Fucokinase (Fuk), Rattus norvegicus

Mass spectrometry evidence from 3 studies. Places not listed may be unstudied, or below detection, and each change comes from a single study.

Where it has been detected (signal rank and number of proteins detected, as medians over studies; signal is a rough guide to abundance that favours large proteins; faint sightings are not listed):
Sertoli cells | #1400 of 4400 (1 study)
neurointermediate lobe of pituitary | #2300 of 7800 (1 study)
spermatocytes | #2000 of 4300 (1 study)
spermatids | #2200 of 4200 (1 study)

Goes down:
membrane-enriched fraction of rat L6 myoblast cell line differentiated into myotubes; 3 days of differentiation vs undifferentiated myoblasts: 1.4× (n=3)
membrane-enriched fraction of rat L6 myoblast cell line differentiated into myotubes; 7-day myotubes vs undifferentiated myoblasts: 1.4× (n=3)